Title: Q9HBB9 (HC56) in Homo sapiens

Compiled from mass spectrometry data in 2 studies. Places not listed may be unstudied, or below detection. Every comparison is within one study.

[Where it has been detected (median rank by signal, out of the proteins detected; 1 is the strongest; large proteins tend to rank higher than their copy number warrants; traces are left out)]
* T2 cells: #1200 of 4700 (1 study)

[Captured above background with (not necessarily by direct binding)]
* BirA-SMN vs BirA alone, in streptavidin pull-downs of biotinylated proteins from human HEK293T cells expressing BirA fusions: 16x (n=3)
* BirA-SMN Y109C vs BirA alone, in streptavidin pull-downs of biotinylated proteins from human HEK293T cells expressing BirA fusions: 17x (n=3)